== CSGALNACT2 – Chondroitin sulfate N-acetylgalactosaminyltransferase 2 in Homo sapiens ==

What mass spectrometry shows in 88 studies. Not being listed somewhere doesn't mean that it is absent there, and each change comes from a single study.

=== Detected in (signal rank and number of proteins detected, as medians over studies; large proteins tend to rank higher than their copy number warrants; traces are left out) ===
* LM2 cells [#1600 of 7400 (1 study)]
* soleus muscle [#2200 of 5800 (1 study)]
* blood neutrophils [#2000 of 4100 (5 studies, 860 to 2600)]
* articular chondrocytes [#2700 of 7200 (1 study)]
* osteoblasts [#2900 of 7100 (1 study)]
* MDA-MB-231-LM2 cells [#2600 of 5600 (1 study)]
* neutrophils [#2300 of 4100 (2 studies, 2200 to 2300)]
* MFM223 and MDA-MB-231 cells [#2900 of 6900 (1 study)]
* BT-474 cells [#2600 of 5600 (1 study)]
* T47D cells [#2600 of 5600 (1 study)]
* bone marrow mesenchymal stem cells [#3000 of 7100 (1 study)]
* HFFF-TERT fibroblasts (Homo sapiens with human cytomegalovirus) [#2800 of 5800 (1 study)]
* THP-1 macrophages [#3100 of 7100 (1 study)]
* osteosarcoma cells [#3200 of 7100 (1 study)]
* NCI-H660 cells [#3700 of 9500 (1 study)]
* THP-1 macrophages (Homo sapiens with Vaccinia virus) [#3300 of 7200 (1 study)]
* SK-BR-3 cells [#2900 of 5600 (1 study)]
* mesenchymal stem cells [#3200 of 6300 (1 study)]
* giant cell tumor of bone cells [#3500 of 7000 (1 study)]
* MDA-MB-231 cells [#3700 of 7300 (7 studies, 1400 to 5600)]
* SUM159PT cells [#3300 of 5600 (1 study)]
* valve interstitial cells [#3900 of 7600 (1 study)]
* MRC-5 cells (Homo sapiens with Simian adenovirus Y25 with Severe acute respiratory syndrome coronavirus 2) [#3500 of 5900 (1 study)]
* HFFF2 cells [#3700 of 6700 (1 study)]
* MDA-MB-468 cells [#3400 of 5600 (1 study)]
* MRC-5 cells [#3500 of 5900 (1 study)]
* HFFF2 cells (Homo sapiens with Human betaherpesvirus 5) [#3800 of 6800 (1 study)]
* MCF10A cells [#3500 of 5600 (1 study)]
* iPSC-derived endothelial cells [#3800 of 6700 (1 study)]
* D283 Med cells [#4600 of 9600 (1 study)]
* mesangial cells [#3900 of 6800 (1 study)]
* monocyte-derived macrophages [#3600 of 5800 (5 studies, 2400 to 4100)]
* PANC-1 cells [#4600 of 8600 (1 study)]
* kidney tubular epithelial cells [#4700 of 9200 (1 study)]
* BT-20 cells [#4600 of 8100 (1 study)]
* proximal tubular epithelial cells [#4100 of 6400 (1 study)]
* CD4+ T cells [#4600 of 7700 (1 study)]
* synovial membrane [#4600 of 7000 (1 study)]
* fibroblasts (Homo sapiens with Murine respirovirus) [#4700 of 7300 (1 study)]
* hepatic stellate cells [#4500 of 6400 (1 study)]
* SH-SY5Y cells [#5300 of 9000 (2 studies, 5300 to 5400)]
* TT cells [#5100 of 8100 (1 study)]
* MAST109 cells [#5400 of 8700 (1 study)]
* fibroblasts [#5000 of 7500 (2 studies, 4700 to 5300)]
* 1321N1 cells [#6000 of 11000 (1 study)]
* KCNR cells [#5400 of 8700 (1 study)]
* PC-3 cells [#5600 of 9000 (1 study)]
* U2OS cells [#5200 of 7700 (2 studies, 4700 to 5800)]
* PSN1 cells [#5700 of 8900 (1 study)]
* MEL202 R625G-DEG cells [#5400 of 7900 (1 study)]
* Mast97 cells [#5600 of 8700 (1 study)]
* COR-L24 cells [#5600 of 8500 (1 study)]
* T-REx-293 cells [#5800 of 8900 (1 study)]

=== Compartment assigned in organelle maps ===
* Golgi apparatus [U2OS cells]
* golgi apparatus [Flp-In 293 cells]

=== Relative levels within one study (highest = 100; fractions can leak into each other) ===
* BT-549 cells 100, HCC1187 cells 50, HCC1937 cells 49, SK-BR-3 cells 47, down to MCF7 cells 36
* BT-20 cells 100, HCC1143 cells 92, HCC38 cells 87, T47D cells 74, down to CAL-51 cells 40
* BT-549 cells 100, MDA-MB-231 cells 95, SUM185PE cells 61, HCC2157 cells 56, down to HCC1599 cells 42
* TALL-104 cells 100, COG-LL-317 cells 84, CCRF-CEM cells 78, NALL-1 cells 70, down to COG-LL-394h cells 31
* fractions of HEK293T cells: REEP5-positive ER membrane vesicles 100, microsomes 35, whole 9

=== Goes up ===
* human ASC/TERT1 adipose-derived mesenchymal stem cells carrying an empty vector; osteogenic induction for 14 days vs growth medium (day 0), mock control cells: 1.8-fold (n=3)
* primary human coronary artery endothelial cells cultured for 7 days; 1% O2 vs 20% O2 for 7 days: 1.9-fold (n=5)
* cultured human cells (FamC set); Torin plus ATR inhibitor vs Torin alone: 1.4-fold (n=4)
* cultured human cells (FamB set); Torin plus ATR inhibitor vs Torin alone: 1.4-fold (n=4)
* cultured human cells; STM METTL3 inhibitor vs DMSO: 1.4-fold (n=4)
* human HCT116 cells with auxin-inducible degron-tagged UPF1; auxin-induced UPF1 depletion (24 h) vs DMSO: 1.5-fold (n=4)
* human HEK293T cells; miR-34a vs negative control siRNA: 1.4-fold (n=5)
* human HEK293T cells; abasic-modified miR-34a vs negative control siRNA: 1.3-fold (n=5)
* human HMC3 microglial cells; Torin2 (24 h) vs DMSO: 1.7-fold (n=3)
* proliferative early-passage human IMR90 lung fibroblasts; Inflachromene (5 days) vs untreated: 2.1-fold (n=3)
* induced hepatocytes differentiated from human iPSCs in culture vs human induced pluripotent stem cells; induced hepatocytes vs iPSCs, both control: quantified only in iHep control (n=5)
* H9 human embryonic stem cells differentiating into induced neurons by NGN2 induction; day 1 vs day 0 of neuronal differentiation: 2.7-fold (n=2)
* H9 human embryonic stem cells differentiating into induced neurons by NGN2 induction; day 2 vs day 0 of neuronal differentiation: 3.1-fold (n=2)
* H9 human embryonic stem cells differentiating into induced neurons by NGN2 induction; day 4 vs day 0 of neuronal differentiation: 2.3-fold (n=2)
* H9 human embryonic stem cells differentiating into induced neurons by NGN2 induction; day 6 vs day 0 of neuronal differentiation: 2.3-fold (n=2); this study has 3 more such comparisons
* human H9 embryonic stem cell-derived induced neurons at day 20 of differentiation; ATG12 knockout vs wild type: 1.4-fold (n=4)
* human iPSC-derived cardiomyocytes; day 60 vs day 5 of maturation, cTnC D65A mutant: 12-fold (n=3)
* human iPSC-derived endothelial cells vs human induced pluripotent stem cells; iPSC-derived endothelial cells (day 21) vs undifferentiated iPSCs: 9-fold (n=3)
* human induced pluripotent stem cells differentiated into keratinocytes in culture; day 17 of differentiation vs day 0: 1.9-fold (n=5)
* human KOLF2.1J iPSCs differentiated into neurons in culture; day 3 of neuronal differentiation vs undifferentiated iPSCs: quantified only in day 3 (n=5)
* human Ff-I01 iPSCs differentiated into hepatocyte-like cells in 2D culture; day 7 of differentiation vs day 0 iPSCs: 1.7-fold (n=3)
* human Ff-I01 iPSCs differentiated into hepatocyte-like cells in 2D culture; day 9 of differentiation vs day 0 iPSCs: 1.8-fold (n=3)
* human Ff-I01 iPSCs differentiated into hepatocyte-like cells in 2D culture; day 11 of differentiation vs day 0 iPSCs: 2-fold (n=3)
* human Ff-I01 iPSCs differentiated into hepatocyte-like cells in 2D culture; day 13 of differentiation vs day 0 iPSCs: 3.7-fold (n=3); this study has 2 more such comparisons
* human LNCaP cells; compound T (48 h) vs DMSO: 2.4-fold (n=3)
* human MDA-MB-231 breast cancer cells; palbociclib (7 days) vs DMSO, in serum-containing medium: 1.4-fold (n=2)
* human OCI-Ly8 diffuse large B cell lymphoma cells; DOT1L inhibitor plus EZH2 inhibitor vs DMSO: quantified only in Combination (n=4)
* human pancreatic ductal adenocarcinoma cells; JWJ-01-306 (5 days) vs DMSO: 2.1-fold (n=3)
* human PaTu-8902 pancreatic cancer cells; 500 nM brequinar (7 days) vs DMSO: 2.8-fold (n=3)
* human PaTu-8902 pancreatic cancer cells; 5 uM brequinar (7 days) vs DMSO: 3.9-fold (n=3)
* human PC3 cells; compound T (48 h) vs DMSO: 2.3-fold (n=3)
* human SEM B-cell acute lymphoblastic leukemia cells carrying an auxin-inducible degron on CTCF; CTCF degradation by IAA (24 h) vs untreated: 1.4-fold (n=3)
* human SEM B-cell acute lymphoblastic leukemia cells carrying an auxin-inducible degron on CTCF; CTCF degradation by IAA (48 h) vs untreated: 1.7-fold (n=3)
* in vitro differentiated human SGBS adipocytes; 10 µM TBBPA vs DMSO (8 days): 3.5-fold (n=4)
* in vitro differentiated human SGBS adipocytes; 10 µM TCBPA vs DMSO (8 days): 1.9-fold (n=4)
* human U1 promonocytic cells latently infected with HIV-1; DON plus prostratin vs untreated: 1.5-fold (n=3)
* human U937 promonocytic cells; DON vs untreated: 1.7-fold (n=3)
* human U937 promonocytic cells; DON plus prostratin vs untreated: 1.8-fold (n=3)
* human UM-Chor1 chordoma cells expressing Cas9; TBXT-inhibiting DARPin D4 vs control DARPin E3_5, both with IGFBP3 knockout: 1.5-fold (n=3)

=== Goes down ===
* human induced pluripotent stem cells 201B7 vs human dermal fibroblasts HDF1388 in culture; iPSC 201B7 vs parental dermal fibroblasts: quantified only in Fibroblasts (n=3)
* immortalized human KM155C25 skeletal muscle satellite cells; differentiation day 1 (24 h) vs proliferating myoblasts (day -1): 1.5-fold (n=3)
* fresh-frozen tumour tissue from patients with liver or bile duct cancers; hepatocellular carcinoma vs intrahepatic cholangiocarcinoma on normal liver: 4.4-fold (n=6)
* serum-free culture medium of human MDA-MB-231 breast cancer cells; palbociclib (7 days) vs DMSO: 1.3-fold (n=3)
* human RPE1 cells arrested in G1 with palbociclib; enlarged cells vs contact-inhibited cells, both in palbociclib for 6 days: 1.5-fold (n=3)
* in vitro differentiated human SGBS adipocytes; 10 µM TBBPS vs DMSO (4 days): quantified only in DMSO 4 days (n=4)
* human SH-SY5Y neuroblastoma cells; differentiated vs undifferentiated, wild type: 4.3-fold (n=3)

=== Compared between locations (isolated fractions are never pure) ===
* Homo sapiens CD4+ T cells; membrane/organelle fraction vs cytosol, resting cells: 2.7-fold higher (n=3)
* Homo sapiens foreskin fibroblasts; nuclear vs cytoplasmic fraction, mock-infected: 6.7-fold higher (n=3)